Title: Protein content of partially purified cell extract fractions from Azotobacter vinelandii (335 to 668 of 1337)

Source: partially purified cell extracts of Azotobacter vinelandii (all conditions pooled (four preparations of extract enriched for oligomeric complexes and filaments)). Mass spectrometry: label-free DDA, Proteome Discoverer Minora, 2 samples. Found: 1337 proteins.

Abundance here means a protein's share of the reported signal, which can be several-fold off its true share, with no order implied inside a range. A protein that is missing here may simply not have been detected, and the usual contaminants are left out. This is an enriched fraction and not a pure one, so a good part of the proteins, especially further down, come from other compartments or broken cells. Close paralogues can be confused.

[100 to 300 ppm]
Gene name	Description
accA	Acetyl-coenzyme A carboxylase carboxyl transferase subunit alpha
accD	Acetyl-coenzyme A carboxylase carboxyl transferase subunit beta
algW	Probable periplasmic serine endoprotease DegP-like
amn	AMP nucleosidase
aroF	Phospho-2-dehydro-3-deoxyheptonate aldolase
Avin_00420	Diguanylate cyclase DosC
Avin_00430	Tim44-like domain protein
Avin_00930	Electron transport protein SCO1/SenC
Avin_01370	SIR2_2 domain-containing protein
Avin_01970	N-acetylmuramoyl-L-alanine amidase protein
Avin_02170	Glycosyltransferase
Avin_03250	UPF0312 protein Avin_03250
Avin_03450	Uncharacterized protein
Avin_04570	4-hydroxy-4-methyl-2-oxoglutarate aldolase
Avin_05100	ATPase
Avin_05660	DUF808 domain-containing protein
Avin_06530	Major facilitator family transporter
Avin_07400	HAMP domain protein
Avin_09350	TonB-dependent siderophore receptor
Avin_10010	DEAD/DEAH box ATP-dependent RNA helicase
Avin_12380	DUF4198 domain-containing protein
Avin_12530	Periplasmic/secreted protein
Avin_12700	YhdP central domain-containing protein
Avin_12990	Z-ring associated protein G
Avin_14020	ABC transporter, ATP binding component
Avin_15210	Lipoprotein
Avin_15220	Outer membrane protein, OmpA/MotB family
Avin_15590	Histidine kinase
Avin_15600	LTXXQ domain protein
Avin_15730	Pseudouridine synthase
Avin_15970	ABC transporter, ATP binding component
Avin_15990	Hydrolase (HAD superfamily) protein
Avin_16000	DUF7657 domain-containing protein
Avin_16190	NAD_binding_9 domain-containing protein
Avin_16790	Secretion protein, HlyD family
Avin_17220	CRISPR-associated protein, CT1974
Avin_17660	Fucose permease
Avin_17780	Methyltransf_25 domain-containing protein
Avin_18780	DUF7939 domain-containing protein
Avin_19120	ATP-dependent DEAD/DEAH box helicase
Avin_20620	Glycosyl transferase, family 2
Avin_20650	Glycosyl transferase, family 2
Avin_22830	TonB-dependent receptor
Avin_22990	DUF1826 domain-containing protein
Avin_23050	Conserved hypothetical membrane protein
Avin_23090	ErfK/YbiS/YcfS/YnhG family protein
Avin_23310	Mechanosensitive ion channel protein
Avin_24360	Chemotaxis sensory transducer
Avin_26100	ABC-transporter ATP-binding protein
Avin_27200	LamB type porin
Avin_27860	Metal-dependent phosphohydrolase, HD domain protein
Avin_28790	Acriflavin resistance protein, AcrB/AcrD/AcrF family
Avin_29650	Oligopeptide ABC transporter, periplasmic substrate binding protein
Avin_31760	Effector locus protein
Avin_31800	Na+/H+ antiporter NhaP protein
Avin_31830	Lipoprotein
Avin_32550	Aldo/keto reductase protein
Avin_34050	Rhomboid family membrane protease
Avin_34840	ABC transporter, ATP-binding protein
Avin_35060	Glycoside hydrolase
Avin_36760	Lipoprotein
Avin_37010	TonB-dependent ferrisiderophore receptor protein
Avin_37050	Two-component response regulator
Avin_39200	ABC_transp_aux domain-containing protein
Avin_39220	ABC transporter
Avin_41290	Acyltransferase
Avin_41490	TPR domain protein
Avin_42550	TPR_REGION domain-containing protein
Avin_44230	ABC transporter protein
Avin_44300	NTP_transf_3 domain-containing protein
Avin_44590	DUF3298 domain-containing protein
Avin_44690	LmbE family protein
Avin_44760	Lipopolysaccharide 1,3-galactosyltransferase
Avin_44780	Capsule biosynthesis protein
Avin_44790	Glycosyl transferase, group 1
Avin_44860	Lipopolysaccharide heptosyltransferase II-LPS biosynthesis, waaF
Avin_46320	Probable periplasmic serine endoprotease DegP-like
Avin_47300	Iron ABC transporter, periplasmic iron-binding protein
Avin_49140	GGDEF domain protein
Avin_49590	Citrate transporter
Avin_49890	Membrame protein
Avin_50630	Histidine kinase
Avin_50750	ImpA-related protein
Avin_51980	VWFA domain-containing protein
Avin_52060	Transmembrane protein
bcsD	Cellulose synthase subunit D
clpA	ATP-dependent clp protease, ATP-binding subunit, ClipA
cobW	Cobalamin synthesis protein
cpoB	Cell division coordinator CpoB
cysA	Sulfate/thiosulfate import ATP-binding protein CysA
cysE1nif	Serine O-acetyltransferase
cysE2	Serine acetyltransferase
cysN	Multifunctional fusion protein
dnaE	DNA polymerase III subunit alpha
dnaK	Chaperone protein DnaK
eda-1	2-dehydro-3-deoxy-phosphogluconate aldolase
exbB	MotA/TolQ/ExbB proton channel
fabG	3-oxoacyl-[acyl-carrier-protein] reductase
fabZ	3-hydroxyacyl-[acyl-carrier-protein] dehydratase FabZ
fadB1	Fatty acid oxidation complex alpha subunit FadB
fdhA	Formate dehydrogenase, alpha subunit
fixB	Electron transfer flavoprotein, alpha subunit, FixB
fixC	Protein FixC
flgE	Flagellar hook protein FlgE
flgG	Flagellar basal-body rod protein FlgG
fliG	Flagellar motor switch protein FliG
fliL	Flagellar protein FliL
fliM	Flagellar motor switch protein FliM
ftsW	Probable peptidoglycan glycosyltransferase FtsW
fxsA	FxsA cytoplasmic membrane protein
gacS	Histidine kinase
gatA	Glutamyl-tRNA(Gln) amidotransferase subunit A
glnK	Nitrogen regulatory protein P-II GlnK
gltA	Citrate synthase
gyrB	DNA gyrase subunit B
hflD	High frequency lysogenization protein HflD homolog
ilvM	RelA/SpoT protein
lepA	Elongation factor 4
lgt	Phosphatidylglycerol--prolipoprotein diacylglyceryl transferase
lipA	Lipoyl synthase
lnt	Apolipoprotein N-acyltransferase
lolE	Lipoprotein releasing system, transmembrane protein
lptC	Lipopolysaccharide export system protein LptC
lptF	Lipopolysaccharide export system permease protein LptF
lpxA	Acyl-[acyl-carrier-protein]--UDP-N-acetylglucosamine O-acyltransferase
metH	Methionine synthase
metXS	Homoserine O-succinyltransferase
mltB	Lytic murein transglycosylase B
mltG	Endolytic murein transglycosylase
motA	Fagellar motor protein
mrcB	Penicillin-binding protein 1B
mreC	Cell shape-determining protein MreC
nifZ	Nitrogen fixation protein NifZ
nrdA	Ribonucleoside-diphosphate reductase
nuoH	NADH-quinone oxidoreductase subunit H
nuoN	NADH-quinone oxidoreductase subunit N
nusG	Transcription termination/antitermination protein NusG
pagL	Lipid A deacylase
pepS16	Lon protease
pgl-2	6-phosphogluconolactonase
phbP	Phasin protein
pheT	Phenylalanine--tRNA ligase beta subunit
pilF	Type IV pilus biogenesis protein PilF
ppsA	Phosphoenolpyruvate synthase
pstC	Phosphate ABC-transporter, permease protein PstC
ptpA	Protein-tyrosine-phosphatase
purC	Phosphoribosylaminoimidazole-succinocarboxamide synthase
pyrD	Dihydroorotate dehydrogenase (quinone)
pyrG	CTP synthase
retS	Hybrid histidine protein kinase RetS
rlmB	23S rRNA (guanosine-2'-O-)-methyltransferase RlmB
rpmH	Large ribosomal subunit protein bL34
rpoD	RNA polymerase sigma factor RpoD
rsfS	Ribosomal silencing factor RsfS
sucC	Succinate--CoA ligase
thrS	Threonine--tRNA ligase
tolA	TolA protein
tolR	Tol-Pal system protein TolR
trkA	Trk system potassium uptake protein TrkA
tsf	Elongation factor Ts
tyrS	Tyrosine--tRNA ligase
ubiG	Ubiquinone biosynthesis O-methyltransferase
ybhE	3-carboxymuconate cyclase
zipA	Cell division protein ZipA
znuC	Zinc import ATP-binding protein ZnuC
zwf-1	Glucose-6-phosphate 1-dehydrogenase

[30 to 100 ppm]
Gene	Name
acpP	Acyl carrier protein
ahpC	Alkyl hydroperoxide reductase C
apaH	Bis(5'-nucleosyl)-tetraphosphatase, symmetrical
apeB	Probable M18 family aminopeptidase 2
argS	Arginine--tRNA ligase
Avin_00640	DUF2782 domain-containing protein
Avin_00720	Acetyltransferase, GNAT family
Avin_00760	Lipoprotein
Avin_01240	OprE-like outer membrane porin
Avin_01560	Uncharacterized protein
Avin_03160	TonB protein
Avin_03280	Histidine kinase
Avin_03930	Phasin family protein
Avin_04750	ABC_trans_aux domain-containing protein
Avin_04760	MCE domain protein
Avin_04860	Adenylate cyclase domain-containing protein
Avin_06690	Lipoprotein
Avin_07280	L-asparaginase, type II
Avin_07290	Amino acid ABC transporter, ATP binding component
Avin_08530	Efflux system component, RND family
Avin_08540	Heavy metal efflux pump CzcA family
Avin_09250	Tetratricopeptide TPR-like helical protein
Avin_09722	Thiol:disulfide interchange protein
Avin_09850	Tellurite resistance TerB
Avin_10600	Phosphate transporter
Avin_14150	Soluble lytic murein transglycosylase
Avin_15890	LapA_dom domain-containing protein
Avin_16900	RNA binding protein, S1 family
Avin_17770	Lipopolysaccharide kinase
Avin_18850	Lysylphosphatidylglycerol synthase
Avin_18880	Hydrolase, alpha/beta fold family
Avin_19340	Peptidase S45, penicillin amidase family
Avin_20150	PhoD-like phosphatase metallophosphatase domain-containing protein
Avin_20630	MoaA, NifB, PqqE, radical SAM superfamily protein
Avin_20680	Uncharacterized protein
Avin_23060	ABC transporter ATP-binding protein
Avin_23600	Histone-like bacterial DNA-binding protein
Avin_26090	ABC transporter, ATP-binding protein
Avin_26310	Alpha/beta hydrolase fold protein
Avin_27710	Glycosyl transferase,TPR repeat protein
Avin_28020	YcaO domain-containing protein
Avin_29660	Oligopeptide ABC transporter, inner membrane permease component
Avin_29670	Oligopeptide ABC transporter, inner membrane permease component
Avin_34800	Lipoprotein
Avin_35920	Regulatory protein, LysR family
Avin_36910	Dehydrogenase
Avin_37670	Uncharacterized protein
Avin_37870	Lipoprotein
Avin_38490	Response regulator, LuxR family
Avin_39070	ATP-binding protein
Avin_39330	Lipoprotein
Avin_40750	CreA family protein
Avin_40850	Endopeptidase La
Avin_42580	Iron(III) ABC transporter
Avin_43470	Phytase-like domain-containing protein
Avin_44290	N-acetyltransferase domain-containing protein
Avin_44330	Lipopolysaccharide export system permease protein LptF
Avin_44340	Permease YjgP/YjgQ family
Avin_44370	Phosphatidate cytidylyltransferase
Avin_44460	Prolyl 4-hydroxylase alpha subunit Fe(2+) 2OG dioxygenase domain-containing protein
Avin_44610	3-deoxy-D-manno-octulosonic acid transferase
Avin_44770	Glycosyl transferase, family 25
Avin_44850	Lipopolysaccharide heptosyltransferase I, waaC
Avin_44930	Usp-like protein
Avin_45370	Cell division protein FtsN
Avin_45630	Lipoprotein
Avin_46140	DedA family membrane-associated protein
Avin_47740	Haloacid dehalogenase-like hydrolase protein
Avin_48130	DUF2868 domain-containing protein
Avin_48290	SdiA-regulated domain-containing protein
Avin_48540	HlyC/CorC family transporter
Avin_49810	ATP synthase
Avin_50780	Type VI secretion system baseplate subunit TssK
Avin_51940	Bacterial extracellular solute-binding protein, family 5
Avin_52020	Permease protein of ABC transporter
Avin_52030	ATP binding component of ABC transporter
Avin_52100	Breakpoint cluster region protein
Avin_52330	Type III restriction enzyme, res subunit
cbiA	Hydrogenobyrinate a,c-diamide synthase
cbrA	Histidine kinase
cheR	Chemotaxis protein methyltransferase
clpX	ATP-dependent Clp protease ATP-binding subunit ClpX
coaBC	Coenzyme A biosynthesis bifunctional protein CoaBC
colS	Histidine kinase
coq7	3-demethoxyubiquinol 3-hydroxylase
corA	Magnesium and cobalt transport protein CorA
cysB	LysR family transcriptional regulator protein
cysP	Sulfate ABC transporter-binding component-CysP-like protein
dabA	Probable inorganic carbon transporter subunit DabA
dacB	D-alanyl-D-alanine carboxypeptidase/D-alanyl-D-alanine-endopeptidase
dctA-1	C4-dicarboxylate transport protein
edd-2	Phosphogluconate dehydratase
eexD	Type I secretion system ATPase
envZ	Histidine kinase
ettA	Energy-dependent translational throttle protein EttA
fadA	Fatty-acid oxidation complex beta-subunit FadA
ffh	Signal recognition particle protein
fixA	Electron transfer flavoprotein beta-subunit, FixA
folE2	GTP cyclohydrolase FolE2
fruR	Transcriptional regulator protein, LacI family
ftsB	Cell division protein FtsB
ftsE	Cell division ATP-binding protein FtsE
ftsL	Cell division protein FtsL
ftsQ	Cell division protein FtsQ
ftsX	Cell division protein FtsX
ftsY	Signal recognition particle receptor FtsY
ftsZ	Cell division protein FtsZ
fumB	Fumarate hydratase class I
gadh2	Gluconate dehydrogenase cytochrome c subunit
glpD	Glycerol-3-phosphate dehydrogenase
gltB	Glutamate synthase large subunit protein
gltX	Glutamate--tRNA ligase
glyS	Glycine--tRNA ligase beta subunit
gspE	Type II secretion system protein E, GspE
hemD	Uroporphyrinogen-III synthase
hemF	Oxygen-dependent coproporphyrinogen-III oxidase
hemN	Coproporphyrinogen-III oxidase
hisC	Histidinol-phosphate aminotransferase
hoxZ	Ni/Fe-hydrogenase, b-type cytochrome subunit, HoxZ
htrB	Lipid A biosynthesis lauroyltransferase
icd	Isocitrate dehydrogenase
lolA	Outer-membrane lipoprotein carrier protein
lolD	Lipoprotein-releasing system ATP-binding protein LolD
lptG	Permease YjgP/YjgQ family
metF	Methylenetetrahydrofolate reductase
metW	Methionine biosynthesis protein MetW
mexF	Efflux pump membrane transporter
minD	Cell division inhibitor MinD
modC	Molybdenum import ATP-binding protein ModC
modC1	Molybdenum import ATP-binding protein ModC
mrdA	Peptidoglycan D,D-transpeptidase MrdA
nafY	Nitrogen fixation-related protein, gamma subunit
nifA	Nif-specific regulatory protein
nifB	FeMo cofactor biosynthesis protein NifB
nifE	Nitrogenase iron-molybdenum cofactor biosynthesis protein NifE
nifL	Histidine kinase
nifY	Nitrogenase iron molybdenum cofactor biosynthesis protein
nuoF	NADH-quinone oxidoreductase subunit F
nuoL	NADH-plastoquinone oxidoreductase, chain L
nuoM	NADH dehydrogenase I subunit M
obg	GTPase Obg
omlA	Outer membrane protein assembly factor BamE
parE	DNA topoisomerase 4 subunit B
pepA	Probable cytosol aminopeptidase
phbC	PHB synthase
pnp	Polyribonucleotide nucleotidyltransferase
ppk	Polyphosphate kinase
pssA	CDP-diacylglycerol--serine O-phosphatidyltransferase
pstA	Phosphate transport system permease protein PstA
pykA-6	Pyruvate kinase
recA	Protein RecA
rfbF	Glucose-1-phosphate cytidylyltransferase
ribH	6,7-dimethyl-8-ribityllumazine synthase
rimP	Ribosome maturation factor RimP
rnhB	Ribonuclease HII
rodA	Peptidoglycan glycosyltransferase MrdB
rpmE	Large ribosomal subunit protein bL31
rpmF	Large ribosomal subunit protein bL32
rsmJ	Ribosomal RNA small subunit methyltransferase J
scrB	Sucrose-6-phosphate hydrolase
suhB	Inositol-1-monophosphatase
tctA	Tripartite tricarboxylate transporter large transmembrane protein
tctC	Tripartite tricarboxylate transporter periplasmic receptor protein
tldD	Peptidase U62, modulator of DNA gyrase activity
topA	DNA topoisomerase 1
uvrD	DNA helicase
valS	Valine--tRNA ligase
waaP	Lipopolysaccharide core heptose(I) kinase